SLIT-ROBO Rho GTPase-activating protein 1 (SRGAP1), Homo sapiens [Q7Z6B7] (entries 1 to 189 of 379)

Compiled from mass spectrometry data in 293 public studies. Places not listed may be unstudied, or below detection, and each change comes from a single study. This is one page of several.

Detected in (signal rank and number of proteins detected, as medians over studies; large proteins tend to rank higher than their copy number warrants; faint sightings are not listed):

iPSC-derived cortical neurons; #720 of 4600 (1 study)
foreskin fibroblasts; #940 of 7200 (1 study)
COR-L24 cells; #1100 of 8500 (1 study)
MRC-5 cells (Homo sapiens with Simian adenovirus Y25 with Severe acute respiratory syndrome coronavirus 2); #960 of 5900 (1 study)
MRC-5 cells; #1100 of 5900 (1 study)
renal proximal tubular epithelial cells; #1400 of 7500 (1 study)
renal proximal tubular epithelial cells (Homo sapiens with BK polyomavirus); #1400 of 7500 (1 study)
TIG-3 cells; #1400 of 6700 (1 study)
NLF cells; #1100 of 3600 (1 study)
fibroblasts (Homo sapiens with Murine respirovirus); #1700 of 7300 (1 study)
kidney tubular epithelial cells; #1900 of 9200 (1 study)
mesenchymal stem cells; #1800 of 6900 (2 studies)
A-498 cells; #1900 of 7400 (1 study)
osteoblasts; #1800 of 7100 (1 study)
KM12 cells; #1400 of 4300 (1 study)
SK-MEL-28 cells; #2300 of 11000 (1 study)
Tig120 fibroblasts; #1300 of 3500 (1 study)
BJ-5ta cells; #1800 of 6400 (1 study)
germinal vesicle oocytes; #1800 of 6000 (1 study)
A549 cells (Homo sapiens with Simian adenovirus Y25 with Severe acute respiratory syndrome coronavirus 2); #1900 of 6400 (1 study)
HFFF-TERT fibroblasts (Homo sapiens with Vaccinia virus); #2000 of 6900 (2 studies, 1700 to 2300)
urothelial cells; #2200 of 7500 (1 study)
HFFF-TERT fibroblasts; #2100 of 6900 (2 studies, 1900 to 2300)
giant cell tumor of bone cells; #2200 of 7000 (1 study)
SKOV3-IP1 cells; #2100 of 6300 (1 study)
bone marrow mesenchymal stem cells; #2200 of 7100 (1 study)
urothelial cells (Homo sapiens with BK polyomavirus); #2300 of 7500 (1 study)
2-cell embryo; #2000 of 6100 (1 study)
blastocyst; #2000 of 5800 (1 study)
iPSC-derived midbrain progenitor cells; #2100 of 6700 (1 study)
low-grade serous ovarian carcinoma cell lines; #1900 of 5500 (1 study)
1321N1 cells; #2800 of 11000 (1 study)
A549-hACE2 cells; #2200 of 6700 (1 study)
A549-hACE2 cells (Homo sapiens with Severe acute respiratory syndrome coronavirus 2); #2200 of 6700 (1 study)
QH cells; #1600 of 3500 (1 study)
cerebellum; #1700 of 3900 (1 study)
hTERT RPE-1 cells; #2400 of 7800 (2 studies, 1700 to 3200)
HT-1080 cells; #2200 of 6200 (2 studies, 2000 to 2400)
DU145 cells; #2200 of 6200 (2 studies, 770 to 3600)
skin fibroblasts; #1900 of 4400 (7 studies, 1400 to 3100)
retinal pigment epithelium; #2400 of 7100 (1 study)
SK-OV-3 cells; #2000 of 4800 (3 studies, 1600 to 2600)
mesangial cells; #2400 of 6800 (1 study)
NCI-H1568 cells; #2500 of 7200 (1 study)
cortical organoids; #2200 of 5400 (2 studies, 1300 to 3000)
MKL-1 cells (Homo sapiens with Merkel cell polyomavirus); #1900 of 3900 (1 study)
lung microvascular endothelial cells; #2000 of 4600 (1 study)
iPSC-derived neuronal cells; #2600 of 7600 (1 study)
GAMG cells; #2500 of 7000 (2 studies, 2400 to 2700)
K029A cells; #2500 of 6600 (1 study)
synovial fibroblasts; #2400 of 6000 (1 study)
skeletal muscle fibers; #1800 of 3200 (1 study)
temporal cortex; #2300 of 5300 (1 study)
LM2 cells; #2800 of 7400 (1 study)
ARPE-19 cells; #3000 of 8300 (1 study)
SCaBER cells; #2400 of 5400 (1 study)
BT40 cells; #2300 of 4600 (1 study)
hippocampal graft (Homo sapiens with Mus musculus); #2900 of 7600 (1 study)
D283 Med cells; #3300 of 9600 (1 study)
cultured breast cell line; #2800 of 6900 (1 study)
iPSC-derived neural cells; #3100 of 8300 (1 study)
HFFF-TERT fibroblasts (Homo sapiens with Human betaherpesvirus 5); #2900 of 7000 (2 studies, 2600 to 3200)
induced neurons; #3000 of 7600 (3 studies, 2200 to 4100)
iPSC-derived neurons; #2900 of 6800 (2 studies, 2700 to 3100)
AsPC-1 cells; #2900 of 6700 (1 study)
A549 cells; #3000 of 7100 (20 studies, middle half 2200 to 3800)
U-87 MG cells; #3200 of 7900 (2 studies, 2100 to 4300)
MIA PaCa-2 cells; #2900 of 6100 (6 studies, 1600 to 3900)
HFF-1 cells; #2500 of 4700 (4 studies, 2100 to 4300)
MCF7 and T47D cells; #3200 of 7400 (1 study)
bronchial epithelial cells; #2800 of 5500 (1 study)
substantia nigra; #2700 of 5200 (1 study)
dermal fibroblasts; #2900 of 5800 (7 studies, 1800 to 4300)
MEL202 R625G-DEG cells; #3300 of 7900 (1 study)
iPSC-derived retinal pigment epithelium; #3300 of 7600 (1 study)
articular chondrocytes; #3200 of 7200 (1 study)
1BR3-hTERT cells; #3200 of 7400 (1 study)
IGROV1 cells; #2700 of 5200 (1 study)
HFFF-TERT fibroblasts (Homo sapiens with human cytomegalovirus); #2900 of 5800 (1 study)
A549 cells (Homo sapiens with Influenza A virus); #3600 of 8800 (2 studies, 3400 to 3700)
osteosarcoma cells; #3200 of 7100 (1 study)
SW1990 cells; #3200 of 7000 (1 study)
THP-1 macrophages; #3200 of 7100 (1 study)
A549-ACE2 cells (Homo sapiens with Severe acute respiratory syndrome-related coronavirus); #2600 of 4800 (1 study)
Caki-2 cells; #2200 of 3300 (1 study)
RC-K8 cells; #3400 of 7800 (1 study)
EA.hy926 cells; #3400 of 7900 (2 studies, 3300 to 3600)
melanoma cells; #3300 of 7400 (1 study)
embryoid bodies; #3300 of 7200 (1 study)
MFM223 and MDA-MB-231 cells; #3200 of 6900 (1 study)
SUM159PT cells; #3100 of 6400 (3 studies, 2800 to 3200)
IMR-90 cells; #3400 of 7500 (1 study)
fibroblasts; #3000 of 5700 (4 studies, 1600 to 4400)
MDA-MB-231-LM2 cells; #2900 of 5600 (1 study)
gingival fibroblasts (Homo sapiens with Human alphaherpesvirus 1); #2800 of 5200 (1 study)
bronchial epithelial cells (Homo sapiens with Severe acute respiratory syndrome-related coronavirus); #2900 of 5400 (1 study)
THP-1 macrophages (Homo sapiens with Vaccinia virus); #3400 of 7200 (1 study)
PSN1 cells; #3800 of 8900 (1 study)
cerebral organoids; #2900 of 5300 (2 studies, 1700 to 4100)
medulloblastoma; #3400 of 7200 (1 study)
bronchial epithelial cells (Homo sapiens with Severe acute respiratory syndrome coronavirus 2); #2900 of 5400 (1 study)
valve interstitial cells; #3500 of 7600 (1 study)
OECM-1 cells; #3300 of 6700 (1 study)
KM12L4a cells; #3100 of 5600 (1 study)
PeTa cells; #2500 of 3700 (1 study)
cholangiocytes; #3500 of 7500 (1 study)
A549-ACE2 cells (Homo sapiens with Severe acute respiratory syndrome coronavirus 2); #3100 of 5500 (2 studies, 2800 to 3300)
HPAC cells; #3200 of 6100 (1 study)
PC-3 cells; #3400 of 7000 (6 studies, 2400 to 4500)
adrenal gland; #2500 of 3600 (1 study)
HFF-1 cells (Homo sapiens with Human betaherpesvirus 5); #2900 of 5100 (1 study)
BT-20 cells; #3800 of 8100 (1 study)
HPAF-II cells; #2900 of 4900 (1 study)
HK-2 cells (Homo sapiens with Severe acute respiratory syndrome coronavirus 2); #2800 of 4300 (1 study)
meibomian gland carcinoma cells; #2600 of 3800 (1 study)
brain; #2900 of 4700 (3 studies, 2200 to 3800)
soleus muscle; #3200 of 5800 (1 study)
LNCaP AI cells; #3500 of 6700 (1 study)
T24 cells; #3700 of 7700 (2 studies, 1900 to 5600)
SK-BR-3 cells; #3200 of 5700 (2 studies, 2900 to 3500)
occipital cortex; #2700 of 3800 (1 study)
HUVEC-CS cells; #3300 of 5900 (1 study)
HCCLM3 cells; #3300 of 5800 (1 study)
A549-ACE2 cells; #3200 of 5300 (2 studies, 2800 to 3600)
BT-474 cells; #3200 of 5600 (1 study)
NCI-H292 cells; #3400 of 6000 (1 study)
tumor pericytes; #3300 of 5600 (1 study)
LX-2 cells; #3800 of 7300 (2 studies, 3500 to 4000)
A549 cells (Homo sapiens with Influenza B virus); #3200 of 5300 (1 study)
BT-549 cells; #3800 of 7500 (1 study)
RCC4 cells; #3500 of 6300 (1 study)
dental pulp stem cells; #2900 of 4400 (1 study)
endothelial colony forming cells; #4100 of 8300 (1 study)
DLD-1 cells; #4200 of 8900 (3 studies, 4000 to 6100)
cancer-associated fibroblasts; #3700 of 6700 (2 studies, 3600 to 3700)
HFFF2 cells; #3700 of 6700 (1 study)
MCF10A cells; #3800 of 7300 (4 studies, 3100 to 5600)
iPSC-derived cardiomyocytes; #3600 of 6400 (2 studies, 3000 to 4200)
bone marrow mesenchymal stromal cells; #3500 of 5800 (1 study)
HT-29 cells; #4000 of 7500 (1 study)
BE(2)-C cells; #4000 of 7400 (1 study)
DKFZ-BT40 cells; #3500 of 5600 (1 study)
HCT116 cells; #3800 of 6700 (11 studies, middle half 2800 to 4100)
A549 cells (Homo sapiens with Human adenovirus C serotype 5); #3500 of 5600 (1 study)
MDA-MB-231 cells; #3800 of 6400 (10 studies, middle half 3200 to 3900)
BLM cells; #4200 of 7700 (1 study)
LGG275 astrocytoma cells; #3400 of 5300 (1 study)
Caco-2 cells; #3400 of 5200 (1 study)
HEK293 cells; #4500 of 8900 (5 studies, 3600 to 6400)
Calu-3 cells (Homo sapiens with Severe acute respiratory syndrome coronavirus 2); #4100 of 7400 (2 studies, 3100 to 5100)
LM3 cells; #3500 of 5300 (1 study)
CaOV3 cells; #3400 of 5000 (1 study)
brain organoids (Homo sapiens with Oropouche virus); #3500 of 5200 (1 study)
cultured cancer cells; #4400 of 8300 (1 study)
NCI-H2030 cells; #3800 of 6200 (1 study)
HaCaT cells; #4200 of 7500 (2 studies, 4100 to 4300)
HaCaT cells (Homo sapiens with Human alphaherpesvirus 1); #4000 of 6600 (1 study)
pericytes; #4000 of 6500 (1 study)
Hs 578T cells; #3700 of 5500 (1 study)
GSC456 glioblastoma stem cells; #4200 of 7000 (1 study)
EBC-1 cells; #4200 of 7100 (1 study)
embryonic stem cells; #4800 of 9300 (2 studies, 4000 to 5600)
pericytes (Homo sapiens with Severe acute respiratory syndrome coronavirus 2); #4000 of 6500 (1 study)
pericytes (Homo sapiens with Human immunodeficiency virus 1 with Severe acute respiratory syndrome coronavirus 2); #4000 of 6500 (1 study)
Mast97 cells; #4800 of 8700 (1 study)
cultured adipocytes; #3900 of 6000 (1 study)
T47D cells; #3800 of 5600 (1 study)
RKO cells; #4400 of 7300 (1 study)
fibroblasts (Homo sapiens with human cytomegalovirus); #4200 of 6600 (1 study)
SH-SY5Y cells; #4800 of 8400 (4 studies, 1200 to 5400)
SK-MEL-147 cells; #4700 of 8000 (1 study)
SEM cells; #4800 of 8100 (1 study)
WM239A cells; #4500 of 7200 (1 study)
prostate cancer cells; #4900 of 8400 (2 studies, 4200 to 5600)
glioma stem cells; #4900 of 8500 (2 studies, 3700 to 6100)
MDA-MB-468 cells; #4400 of 6700 (3 studies, 3300 to 4700)
iPSC-derived astrocytes (Homo sapiens with JC polyomavirus); #4700 of 7600 (1 study)
Huh7 cells; #5000 of 8600 (2 studies, 4200 to 5700)
proximal tubular epithelial cells; #4300 of 6400 (1 study)
induced pluripotent stem cells; #4900 of 8000 (3 studies, 3800 to 5400)
H1299 cells; #4700 of 7500 (2 studies, 4700 to 4800)
lentoid bodies; #5100 of 8700 (1 study)
LS180 cells; #5700 of 11000 (1 study)
MAST109 cells; #5100 of 8700 (1 study)
umbilical vein endothelial cells; #4500 of 6700 (1 study)
22Rv1 cells; #4700 of 7300 (1 study)
synovial membrane; #4600 of 7000 (1 study)
HEK293T cells; #5200 of 8800 (2 studies, 3500 to 6900)
H441 cells; #4900 of 7700 (2 studies, 4800 to 5000)